## Gallus gallus L-lactate dehydrogenase B chain (LDHB) [P00337]

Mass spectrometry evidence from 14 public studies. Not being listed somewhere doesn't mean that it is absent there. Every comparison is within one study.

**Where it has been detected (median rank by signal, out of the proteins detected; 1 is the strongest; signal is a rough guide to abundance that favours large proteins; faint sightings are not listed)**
liver	rank 8 of 3300 (2 studies, 7 to 9)
DT40 cells	rank 29 of 5100 (2 studies, 26 to 32)
brain	rank 40 of 6300 (1 study)
DF-1 cells (Gallus gallus with Infectious bursal disease virus)	rank 30 of 2900 (1 study)
DF-1 cells	rank 34 of 2800 (1 study)
midbrain	rank 59 of 5800 (1 study)
skeletal muscle	rank 93 of 1000 (1 study)
bursa of Fabricius (Gallus gallus with Reticuloendotheliosis virus)	rank 310 of 5600 (1 study)
embryonic fibroblasts	rank 350 of 2300 (1 study)
egg tooth	rank 340 of 1400 (1 study)
upper beak epithelium	rank 370 of 1500 (1 study)
blood plasma	rank 270 of 660 (1 study)
breast muscle	rank 320 of 840 (2 studies, 88 to 540)

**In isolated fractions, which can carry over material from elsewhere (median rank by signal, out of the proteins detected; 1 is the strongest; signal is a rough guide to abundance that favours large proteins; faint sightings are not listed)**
DT40 cells, chromatin	rank 220 of 4200 (1 study)
pectoralis major muscle, sarcoplasmic reticulum	rank 270 of 1700 (1 study)